RPS23A, Small ribosomal subunit protein uS12z in Arabidopsis thaliana

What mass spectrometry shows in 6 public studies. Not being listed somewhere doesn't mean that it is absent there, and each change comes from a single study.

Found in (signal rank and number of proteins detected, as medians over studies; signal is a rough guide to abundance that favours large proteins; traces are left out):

- seedling (Arabidopsis thaliana with Actinacidiphila bryophytorum)	rank 690 of 2400 (1 study)
- root	rank 1100 of 4700 (2 studies, 470 to 1600)
- seedling (Arabidopsis thaliana with Actinacidiphila cocklensis)	rank 810 of 2400 (1 study)
- leaf epidermis	rank 2300 of 3700 (1 study)

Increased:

- seedlings of Arabidopsis thaliana Col-0 | 150 mM NaCl for 2 days vs untreated, in Col-0 | 2-fold (n=3)

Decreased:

- axenic Arabidopsis thaliana seedlings grown in vitro for 24 days | chs5 mutant vs Col-0 wild type, both mock-inoculated | 1.6-fold (n=3)
- Arabidopsis thaliana Col-0 plants | nitrogen starvation vs control with nitrogen | 1.9-fold (n=4)
- Arabidopsis thaliana plants | nitrogen starvation vs control with nitrogen, in atg5 knockout | 2-fold (n=4)
- Arabidopsis thaliana plants | nitrogen starvation vs control with nitrogen, in atg7 knockout | 2.8-fold (n=4)
- Arabidopsis thaliana plants | nitrogen starvation vs control with nitrogen, in atg8 nine-gene mutant | 1.9-fold (n=4)